# ML3 – MD-2-related lipid-recognition protein 3 in Arabidopsis thaliana [Q9FF98]

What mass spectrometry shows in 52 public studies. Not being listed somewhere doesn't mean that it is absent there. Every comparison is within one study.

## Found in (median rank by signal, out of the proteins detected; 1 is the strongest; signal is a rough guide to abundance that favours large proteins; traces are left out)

• root	no. 330 of 4800 (7 studies, 140 to 1300)
• shoot	no. 400 of 4400 (5 studies, 160 to 1200)
• leaf epidermis (Arabidopsis thaliana with Fusarium graminearum)	no. 420 of 3600 (1 study)
• leaf epidermis	no. 450 of 3700 (1 study)
• seedling	no. 500 of 3800 (18 studies, middle half 410 to 1000)
• whole plant	no. 670 of 4600 (4 studies, 300 to 1200)
• rosette	no. 620 of 3800 (3 studies, 520 to 1600)
• leaf	no. 570 of 2500 (9 studies, middle half 540 to 1000)
• seedling (Arabidopsis thaliana with Actinacidiphila cocklensis)	no. 740 of 2400 (1 study)
• seedling (Arabidopsis thaliana with Actinacidiphila bryophytorum)	no. 770 of 2400 (1 study)

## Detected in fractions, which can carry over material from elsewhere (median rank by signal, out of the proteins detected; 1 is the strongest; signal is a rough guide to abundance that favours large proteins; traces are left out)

• seedling-fungus co-culture, culture medium (Arabidopsis thaliana with Trichoderma harzianum)	no. 48 of 560 (1 study)
• seedling, culture medium	no. 72 of 950 (2 studies, 3 to 140)
• seedling, heat-stable proteome	no. 96 of 650 (1 study)
• hypocotyl, cytosol	no. 220 of 2900 (1 study)
• leaf apoplast, apoplastic fluid (Arabidopsis thaliana with Albugo laibachii)	no. 320 of 2000 (1 study)
• leaf, apoplastic fluid	no. 280 of 1300 (1 study)
• leaf apoplast, apoplastic fluid (Arabidopsis thaliana with Albugo candida)	no. 360 of 2000 (1 study)
• leaf apoplast, apoplastic fluid	no. 340 of 1800 (1 study)
• leaf, soluble fraction	no. 230 of 790 (1 study)

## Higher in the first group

• cold (5 °C, 7 days) in the dark vs 20 °C at standard light, both with dexamethasone — leaves of hydroponically grown Arabidopsis thaliana Col-0 wild-type plants — 2.4×
• 48 h vs 26 h after imbibition — seeds of Arabidopsis thaliana Col-0 — 2.9× (n=3)
• 72 h vs 48 h after imbibition — seeds of Arabidopsis thaliana Col-0 — 2.5× (n=3)
• snap33-1 mutant vs wild type — 12-day-old Arabidopsis thaliana seedlings — 1.9× (n=3)
• proUBQ10::sfGFP-MfnG (OMY-producing) vs wild type — shoots of 14-day-old Arabidopsis thaliana seedlings grown on MS Gelzan plates — 1.6× (n=3)
• carbon starvation vs control with carbon — Arabidopsis thaliana Col-0 plants — 2× (n=4)

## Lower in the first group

• combined high light and chilling stress (72 h) vs control conditions, in Col-0 — rosette leaves of Arabidopsis thaliana Col-0 plants — 1.6× (n=3)
• iron deficiency vs control — rosette leaves of hydroponically grown Arabidopsis thaliana Col-0 plants — 1.7× (n=4)
• proUBQ10::sfGFP-MfnG (OMY-producing) vs wild type — roots of 14-day-old Arabidopsis thaliana seedlings grown on MS Gelzan plates — 1.9× (n=3)
• cold acclimation vs non-acclimated — apoplastic cell wall-associated proteins extracted with CaCl2 from rosettes of Arabidopsis thaliana accession Col-0 — 3.9× (n=4)
• cold acclimation vs non-acclimated — apoplastic cell wall-associated proteins extracted with CaCl2 from rosettes of Arabidopsis thaliana accession N14 — 2.6× (n=4)
• Cvi-0 vs Col-0, imbibed seeds, monosomal fraction — seeds of Arabidopsis thaliana accession Cvi-0 vs seeds of Arabidopsis thaliana accession Col-0 — 17× (n=3)
• Cvi-0 vs Col-0, imbibed seeds, polysomal fraction — seeds of Arabidopsis thaliana accession Cvi-0 vs seeds of Arabidopsis thaliana accession Col-0 — 12× (n=3)
• nitrogen starvation vs control with nitrogen, in atg8 nine-gene mutant — Arabidopsis thaliana plants — 1.7× (n=4)